**Saccharomyces cerevisiae Protein CRT10 (CRT10)**

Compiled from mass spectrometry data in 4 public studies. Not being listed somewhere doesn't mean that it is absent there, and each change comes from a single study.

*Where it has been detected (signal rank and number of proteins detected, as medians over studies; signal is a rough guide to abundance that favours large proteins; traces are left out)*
  cultured cells [no. 2800 of 4500 (3 studies, 2400 to 3200)]

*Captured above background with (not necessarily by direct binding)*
  Utp18-GFP pull-down vs GFP alone, both with empty vector [GFP-Trap pull-downs from baker's yeast cells]: quantified only in Utp18 ev (n=4)
  Utp18-GFP pull-down vs GFP alone, both with b2-DHFR clogger induced [GFP-Trap pull-downs from baker's yeast cells]: quantified only in Utp18 clogger (n=4)